PRCC (Papillary Renal Cell carcinoma (Translocation-associated)) in Bos taurus [Q1RML0]

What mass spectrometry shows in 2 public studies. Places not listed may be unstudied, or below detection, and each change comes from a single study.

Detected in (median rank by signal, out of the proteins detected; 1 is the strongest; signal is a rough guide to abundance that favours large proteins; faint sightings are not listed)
MDBK cells (Bos taurus with Caprine alphaherpesvirus 1)	#1600 of 3100 (1 study)
MDBK cells	#1600 of 3100 (1 study)
testis	#2900 of 4400 (1 study)